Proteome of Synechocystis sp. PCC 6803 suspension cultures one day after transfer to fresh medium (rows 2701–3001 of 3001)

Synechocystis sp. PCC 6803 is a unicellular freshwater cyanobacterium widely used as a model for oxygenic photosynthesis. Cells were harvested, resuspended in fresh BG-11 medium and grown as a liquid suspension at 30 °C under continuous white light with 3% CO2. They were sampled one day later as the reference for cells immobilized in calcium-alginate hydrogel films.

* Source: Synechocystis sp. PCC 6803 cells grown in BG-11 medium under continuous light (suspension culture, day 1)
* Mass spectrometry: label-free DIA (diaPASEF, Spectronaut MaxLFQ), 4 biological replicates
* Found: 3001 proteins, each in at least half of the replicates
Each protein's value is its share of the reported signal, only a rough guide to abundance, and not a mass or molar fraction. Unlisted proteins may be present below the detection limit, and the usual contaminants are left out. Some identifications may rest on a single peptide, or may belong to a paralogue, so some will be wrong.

2701. sll6053 Sll6053 protein: 6.8 ppm
2702. comEc ComE: 6.8 ppm
2703. slr1759 Circadian input-output histidine kinase CikA: 6.7 ppm
2704. slr1229 Slr1229 protein: 6.7 ppm
2705. abfB Arabinofuranosidase: 6.7 ppm
2706. dus1 Probable tRNA-dihydrouridine synthase 1: 6.7 ppm
2707. cysA Sulfate/thiosulfate import ATP-binding protein CysA: 6.6 ppm
2708. slr0801 Slr0801 protein: 6.6 ppm
2709. slr0059 Slr0059 protein: 6.6 ppm
2710. ssl6092 Ssl6092 protein: 6.5 ppm
2711. sll0775 Sll0775 protein: 6.5 ppm
2712. sll0762 Sll0762 protein: 6.4 ppm
2713. sll7006 Toxin-antitoxin system HicB family antitoxin: 6.4 ppm
2714. ghaB Guanidine hydrolase-activating protein B: 6.4 ppm
2715. panD Aspartate 1-decarboxylase: 6.4 ppm
2716. sll1678 Spore maturation protein A: 6.4 ppm
2717. slr6007 Slr6007 protein: 6.4 ppm
2718. sll1488 Sll1488 protein: 6.4 ppm
2719. slr1930 Slr1930 protein: 6.3 ppm
2720. slr7026 Uncharacterized protein: 6.3 ppm
2721. ycf34 Ycf34 gene product: 6.3 ppm
2722. sll5067 Sll5067 protein: 6.3 ppm
2723. sll0654 Alkaline phosphatase: 6.3 ppm
2724. slr1135 Slr1135 protein: 6.2 ppm
2725. rimI Ribosomal-protein-alanine acetyltransferase: 6.2 ppm
2726. slr0725 Slr0725 protein: 6.2 ppm
2727. rnpA Ribonuclease P protein component: 6.2 ppm
2728. slr6034 Cytidine deaminase: 6.2 ppm
2729. sll1609 Uncharacterized protein sll1609: 6.2 ppm
2730. slr0753 Uncharacterized transporter slr0753: 6.2 ppm
2731. pchR Regulatory protein PchR: 6.1 ppm
2732. brkB Serum resistance locus BrkB: 6.1 ppm
2733. pobA Phenoxybenzoate dioxygenase: 6.1 ppm
2734. sll0930 Sll0930 protein: 6 ppm
2735. slr1920 Slr1920 protein: 6 ppm
2736. slr0179 Slr0179 protein: 6 ppm
2737. sll1400 Sll1400 protein: 6 ppm
2738. petC1 Cytochrome b6-f complex iron-sulfur subunit 1: 6 ppm
2739. sll0763 Sll0763 protein: 5.9 ppm
2740. ssl0410 Ssl0410 protein: 5.9 ppm
2741. slr1864 Slr1864 protein: 5.9 ppm
2742. tadA tRNA-specific adenosine deaminase: 5.9 ppm
2743. ycf36 Ycf36 protein: 5.9 ppm
2744. slr1583 Slr1583 protein: 5.9 ppm
2745. dgkA Diacylglycerol kinase: 5.9 ppm
2746. slr5101 Slr5101 protein: 5.9 ppm
2747. ssr2843 Ssr2843 protein: 5.8 ppm
2748. cobD Cobalamin biosynthesis protein CobD: 5.8 ppm
2749. slr1174 Slr1174 protein: 5.8 ppm
2750. sll0403 Sll0403 protein: 5.8 ppm
2751. slr1737 Slr1737 protein: 5.7 ppm
2752. sll1164 Uncharacterized transporter sll1164: 5.7 ppm
2753. sll1761 Sll1761 protein: 5.7 ppm
2754. slr0639 Uncharacterized MscS family protein slr0639: 5.7 ppm
2755. sll1271 Sll1271 protein: 5.7 ppm
2756. cbiD Cobalt-precorrin-5B C(1)-methyltransferase: 5.7 ppm
2757. sll1749 Sll1749 protein: 5.7 ppm
2758. slr1403 Slr1403 protein: 5.6 ppm
2759. slr7100 Uncharacterized protein: 5.6 ppm
2760. slr0709 RutC family protein slr0709: 5.6 ppm
2761. sll1392 Sll1392 protein: 5.5 ppm
2762. slr1134 Slr1134 protein: 5.5 ppm
2763. sll1511 Sll1511 protein: 5.5 ppm
2764. slr0249 Slr0249 protein: 5.5 ppm
2765. queD 6-carboxy-5,6,7,8-tetrahydropterin synthase: 5.5 ppm
2766. hypF Carbamoyltransferase HypF: 5.4 ppm
2767. ssr5117 Ssr5117 protein: 5.4 ppm
2768. sll8011 DUF5615 domain-containing protein: 5.4 ppm
2769. slr8014 Slr8014 protein: 5.4 ppm
2770. dus2 tRNA-dihydrouridine(20/20a) synthase: 5.3 ppm
2771. slr8038 WD-repeat protein: 5.3 ppm
2772. ggtC Osmoprotective compounds uptake permease protein GgtC: 5.3 ppm
2773. ssl7039 Ssl7039 protein: 5.2 ppm
2774. slr1966 Slr1966 protein: 5.2 ppm
2775. sll0397 Sll0397 protein: 5.2 ppm
2776. sll0778 ABC transporter: 5.2 ppm
2777. slr7097 Slr7097 protein: 5.2 ppm
2778. modA Molybdate-binding periplasmic protein: 5.2 ppm
2779. slr0846 Putative HTH-type transcriptional regulator slr0846: 5.2 ppm
2780. ssr2130 Ssr2130 protein: 5.2 ppm
2781. sll0205 Sll0205 protein: 5.1 ppm
2782. ssr2439 Uncharacterized protein ssr2439: 5.1 ppm
2783. slr1767 Slr1767 protein: 5.1 ppm
2784. slr5093 Slr5093 protein: 5.1 ppm
2785. slr0019 Slr0019 protein: 5.1 ppm
2786. sll0238 Sll0238 protein: 5 ppm
2787. sll5097 Sll5097 protein: 5 ppm
2788. ssr1155 Ssr1155 protein: 5 ppm
2789. sll5003 Sll5003 protein: 5 ppm
2790. slr1245 Transcriptional regulator: 5 ppm
2791. sll5107 Cytidine deaminase: 5 ppm
2792. slr0264 Putative esterase slr0264: 4.9 ppm
2793. sll1606 Sll1606 protein: 4.9 ppm
2794. slr0360 Slr0360 protein: 4.9 ppm
2795. slr0680 Slr0680 protein: 4.8 ppm
2796. slr0732 Slr0732 protein: 4.8 ppm
2797. slr0788 Nicotinamide phosphoribosyltransferase: 4.8 ppm
2798. rppB Sensor histidine kinase RppB: 4.8 ppm
2799. sll1969 Sll1969 protein: 4.8 ppm
2800. psaK1 Photosystem I reaction center subunit PsaK 1: 4.8 ppm
2801. ssl3769 Ssl3769 protein: 4.7 ppm
2802. rbpA Putative RNA-binding protein RbpA: 4.7 ppm
2803. cofG 7,8-didemethyl-8-hydroxy-5-deazariboflavin synthase: 4.7 ppm
2804. sll1095 Sll1095 protein: 4.7 ppm
2805. sll0474 histidine kinase: 4.7 ppm
2806. sll0667 Transposase: 4.7 ppm
2807. slr2010 Slr2010 protein: 4.7 ppm
2808. sll1161 Adenylate cyclase: 4.6 ppm
2809. slr1591 Slr1591 protein: 4.6 ppm
2810. sll0177 Sll0177 protein: 4.6 ppm
2811. slr6040 Two-component response regulator: 4.6 ppm
2812. slr0316 Slr0316 protein: 4.6 ppm
2813. sll0658 Sll0658 protein: 4.6 ppm
2814. slr7057 HNH nuclease domain-containing protein: 4.5 ppm
2815. slr8036 Slr8036 protein: 4.5 ppm
2816. slr0196 Slr0196 protein: 4.5 ppm
2817. slr2027 Slr2027 protein: 4.5 ppm
2818. slr0915 Endonuclease: 4.4 ppm
2819. slr2078 Slr2078 protein: 4.4 ppm
2820. ndhD2 NAD(P)H-quinone oxidoreductase chain 4-2: 4.4 ppm
2821. cbiJ Cobalt-precorrin-6A reductase: 4.4 ppm
2822. slr1601 Slr1601 protein: 4.4 ppm
2823. sll0864 Sll0864 protein: 4.4 ppm
2824. ssl1464 Ssl1464 protein: 4.4 ppm
2825. sll1169 Sll1169 protein: 4.4 ppm
2826. slr1594 PatA subfamily: 4.4 ppm
2827. sll7009 WYL domain-containing protein: 4.3 ppm
2828. slr1293 Slr1293 protein: 4.3 ppm
2829. sll1163 Sll1163 protein: 4.3 ppm
2830. slr1050 Dolichyl-phosphate-mannose--protein mannosyltransferase: 4.3 ppm
2831. slr1456 General secretion pathway protein G: 4.3 ppm
2832. sll0371 Sll0371 protein: 4.2 ppm
2833. sll0809 Sll0809 protein: 4.2 ppm
2834. sll5086 GntR family transcriptional regulatory protein: 4.2 ppm
2835. sll5132 Sll5132 protein: 4.2 ppm
2836. sll1832 Sll1832 protein: 4.2 ppm
2837. slr1440 Slr1440 protein: 4.2 ppm
2838. ssr2551 Ssr2551 protein: 4.2 ppm
2839. ziaR Transcriptional repressor SmtB homolog: 4.2 ppm
2840. ssl8005 Ssl8005 protein: 4.1 ppm
2841. sll1500 UPF0284 protein sll1500: 4.1 ppm
2842. slr0588 Slr0588 protein: 4.1 ppm
2843. slr2038 Slr2038 protein: 4.1 ppm
2844. sll0241 Sll0241 protein: 4.1 ppm
2845. slr7049 Resolvase: 4.1 ppm
2846. slr5102 Slr5102 protein: 4.1 ppm
2847. sll5109 Uncharacterized protein: 4 ppm
2848. slr0449 DNR protein: 3.9 ppm
2849. sll0696 Sll0696 protein: 3.9 ppm
2850. sll0328 Sll0328 protein: 3.9 ppm
2851. ssr5009 Uncharacterized protein: 3.9 ppm
2852. slr0090 Uncharacterized protein slr0090: 3.9 ppm
2853. sll0536 Sll0536 protein: 3.9 ppm
2854. ssr1375 Ssr1375 protein: 3.9 ppm
2855. slr0305 TVP38/TMEM64 family membrane protein slr0305: 3.9 ppm
2856. sll0808 Transposase: 3.9 ppm
2857. slr0495 Putative 4'-phosphopantetheinyl transferase slr0495: 3.8 ppm
2858. slr5012 Slr5012 protein: 3.8 ppm
2859. slr0878 Slr0878 protein: 3.8 ppm
2860. eda 4-hydroxy-2-oxoglutarate aldolase: 3.8 ppm
2861. sll0984 Sll0984 protein: 3.8 ppm
2862. sll1200 Sll1200 protein: 3.8 ppm
2863. slr1885 bis(5'-nucleosyl)-tetraphosphatase (symmetrical): 3.8 ppm
2864. ssl3382 Ssl3382 protein: 3.8 ppm
2865. slr0712 Uncharacterized protein slr0712: 3.7 ppm
2866. sll0181 Sll0181 protein: 3.7 ppm
2867. sll0549 Sll0549 protein: 3.7 ppm
2868. slr0208 peptidylprolyl isomerase: 3.7 ppm
2869. slr8029 Resolvase: 3.6 ppm
2870. sll1763 Sll1763 protein: 3.6 ppm
2871. sll0297 Sll0297 protein: 3.6 ppm
2872. ssr5011 UPF0235 protein ssr5011: 3.5 ppm
2873. sll0423 Sll0423 protein: 3.5 ppm
2874. ssr3571 Antitoxin: 3.5 ppm
2875. sll1671 Sll1671 protein: 3.5 ppm
2876. ssr2962 Ssr2962 protein: 3.5 ppm
2877. sll0608 Ycf49-like protein: 3.4 ppm
2878. slr1851 Uncharacterized protein slr1851: 3.4 ppm
2879. slr0496 Slr0496 protein: 3.4 ppm
2880. sll1086 Sll1086 protein: 3.4 ppm
2881. slr1608 Uncharacterized protein slr1608: 3.4 ppm
2882. sll0473 Sll0473 protein: 3.4 ppm
2883. sll8017 Uncharacterized protein: 3.4 ppm
2884. sll5030 Sll5030 protein: 3.3 ppm
2885. sll1080 Sll1080 protein: 3.3 ppm
2886. trpF N-(5'-phosphoribosyl)anthranilate isomerase: 3.3 ppm
2887. ssl3615 Ssl3615 protein: 3.3 ppm
2888. slr1812 Slr1812 protein: 3.3 ppm
2889. slr1028 Slr1028 protein: 3.3 ppm
2890. rpoE RNA polymerase sigma-E factor: 3.3 ppm
2891. hemN Oxygen-independent coproporphyrinogen III oxidase: 3.3 ppm
2892. kpsM Polysialic acid transport protein KpsM: 3.3 ppm
2893. sll0802 Sll0802 protein: 3.3 ppm
2894. slr0157 Slr0157 protein: 3.3 ppm
2895. ssl1552 Ssl1552 protein: 3.2 ppm
2896. slr1546 Slr1546 protein: 3.2 ppm
2897. sll1982 Transposase: 3.1 ppm
2898. sll0739 ABC transporter: 3.1 ppm
2899. slr2046 Fat protein: 3.1 ppm
2900. sll0266 Sll0266 protein: 3.1 ppm
2901. sll5004 Sll5004 protein: 3.1 ppm
2902. ndhK2 NAD(P)H-quinone oxidoreductase subunit K 2: 3 ppm
2903. rppA Response regulator RppA: 3 ppm
2904. slr1152 Uncharacterized protein slr1152: 2.9 ppm
2905. tatC Sec-independent protein translocase protein TatC: 2.9 ppm
2906. sll7050 N-acetyltransferase domain-containing protein: 2.9 ppm
2907. slr2031 Sigma factor SibG regulation protein RsbU: 2.9 ppm
2908. sll0787 Uncharacterized protein sll0787: 2.9 ppm
2909. sll0812 Sll0812 protein: 2.9 ppm
2910. slr5021 Slr5021 protein: 2.9 ppm
2911. sll6054 Sll6054 protein: 2.9 ppm
2912. slr0204 1,4-dihydroxy-2-naphthoyl-CoA hydrolase: 2.8 ppm
2913. slr7102 Slr7102 protein: 2.8 ppm
2914. sll0847 Sll0847 protein: 2.8 ppm
2915. frpC Iron-regulated protein: 2.8 ppm
2916. slr0789 Slr0789 protein: 2.8 ppm
2917. slr0581 Slr0581 protein: 2.8 ppm
2918. slr1592 Uncharacterized RNA pseudouridine synthase slr1592: 2.8 ppm
2919. sll7047 Sll7047 protein: 2.8 ppm
2920. sll6010 Sll6010 protein: 2.7 ppm
2921. slr1770 Slr1770 protein: 2.7 ppm
2922. sll8034 2-nitropropane dioxygenase: 2.7 ppm
2923. sll5123 Sll5123 protein: 2.7 ppm
2924. slr5115 Peptidyl-tRNA hydrolase ArfB: 2.7 ppm
2925. sll0189 UPF0102 protein sll0189: 2.7 ppm
2926. ssl5039 Uncharacterized protein: 2.6 ppm
2927. sll1552 Sll1552 protein: 2.5 ppm
2928. slr7101 Uncharacterized protein: 2.5 ppm
2929. slr0572 Slr0572 protein: 2.5 ppm
2930. sll8018 Sll8018 protein: 2.4 ppm
2931. bchE Anaerobic magnesium-protoporphyrin IX monomethyl ester cyclase: 2.4 ppm
2932. slr2104 Circadian input-output histidine kinase CikA: 2.4 ppm
2933. slr1119 Slr1119 protein: 2.3 ppm
2934. sll0843 Sll0843 protein: 2.3 ppm
2935. ssl5064 Ssl5064 protein: 2.3 ppm
2936. sll1642 Sll1642 protein: 2.3 ppm
2937. cas2-2 CRISPR-associated endoribonuclease Cas2 2: 2.3 ppm
2938. slr1214 PatA subfamily: 2.3 ppm
2939. dfa4 Putative diflavin flavoprotein A 4: 2.2 ppm
2940. acsF2 Magnesium-protoporphyrin IX monomethyl ester [oxidative] cyclase 2: 2.2 ppm
2941. ssr7084 Uncharacterized protein: 2.2 ppm
2942. ssr1558 GDT1 family protein: 2.1 ppm
2943. sll1717 Sll1717 protein: 2.1 ppm
2944. ssr2786 Ssr2786 protein: 2.1 ppm
2945. sll0772 Uncharacterized protein sll0772: 2.1 ppm
2946. slr0700 Slr0700 protein: 2.1 ppm
2947. slr0498 Slr0498 protein: 2.1 ppm
2948. icsA LPS glycosyltransferase IcsA: 2 ppm
2949. sll1725 ABC transporter: 2 ppm
2950. slr5010 Slr5010 protein: 2 ppm
2951. slr2062 Transposase: 2 ppm
2952. slr6033 Slr6033 protein: 1.9 ppm
2953. slr2127 Slr2127 protein: 1.9 ppm
2954. sll0310 Sll0310 protein: 1.9 ppm
2955. ssl1378 Ssl1378 protein: 1.9 ppm
2956. dfa2 Putative diflavin flavoprotein A 2: 1.9 ppm
2957. slr0976 Slr0976 protein: 1.8 ppm
2958. sll1726 Sll1726 protein: 1.8 ppm
2959. sll0723 Sll0723 protein: 1.7 ppm
2960. cysW Sulfate transport system permease protein CysW: 1.7 ppm
2961. slr0240 Slr0240 protein: 1.6 ppm
2962. sll6052 Sll6052 protein: 1.5 ppm
2963. sll0539 Sll0539 protein: 1.5 ppm
2964. chrA Chromate transport protein: 1.5 ppm
2965. cysT Sulfate transport system permease protein CysT: 1.4 ppm
2966. ssl2250 Bacterioferritin-associated ferredoxin: 1.4 ppm
2967. cysR Regulatory protein CysR homolog: 1.4 ppm
2968. ssr2087 Ssr2087 protein: 1.3 ppm
2969. sll0720 Uncharacterized protein sll0720: 1.3 ppm
2970. ssr3184 Ferredoxin: 1.3 ppm
2971. atpE ATP synthase subunit c: 1.2 ppm
2972. sll0664 Sll0664 protein: 1.2 ppm
2973. slr7095 Slr7095 protein: 1.1 ppm
2974. slr1327 Slr1327 protein: 1.1 ppm
2975. sll1333 Sll1333 protein: 1 ppm
2976. slr1764 Uncharacterized protein slr1764: 0.97 ppm
2977. slr0957 Slr0957 protein: 0.96 ppm
2978. slr1522 Transposase: 0.95 ppm
2979. sll5036 Sulfide-quinone reductase: 0.93 ppm
2980. slr0292 Slr0292 protein: 0.91 ppm
2981. slr0616 Slr0616 protein: 0.86 ppm
2982. slr2045 Uncharacterized membrane protein slr2045: 0.83 ppm
2983. slr1682 Transposase: 0.8 ppm
2984. slr5037 Slr5037 protein: 0.79 ppm
2985. slr0313 Slr0313 protein: 0.73 ppm
2986. ssl2920 Ssl2920 protein: 0.69 ppm
2987. sll0249 Uncharacterized protein sll0249: 0.58 ppm
2988. slr8021 Slr8021 protein: 0.58 ppm
2989. ssl0750 Ssl0750 protein: 0.56 ppm
2990. slr5077 Slr5077 protein: 0.55 ppm
2991. slr1344 Slr1344 protein: 0.5 ppm
2992. sll8033 Uncharacterized protein: 0.47 ppm
2993. slr5073 Uncharacterized protein: 0.38 ppm
2994. slr1918 Slr1918 protein: 0.34 ppm
2995. slr0271 Uncharacterized protein slr0271: 0.34 ppm
2996. spkA Serine/threonine-protein kinase A: 0.33 ppm
2997. folK 2-amino-4-hydroxy-6-hydroxymethyldihydropteridine pyrophosphokinase: 0.29 ppm
2998. nucH Extracellular nuclease: 0.28 ppm
2999. fluC Fluoride-specific ion channel FluC: 0.16 ppm
3000. ssr3465 Ssr3465 protein: 0.16 ppm
3001. lspA Lipoprotein signal peptidase: 0.11 ppm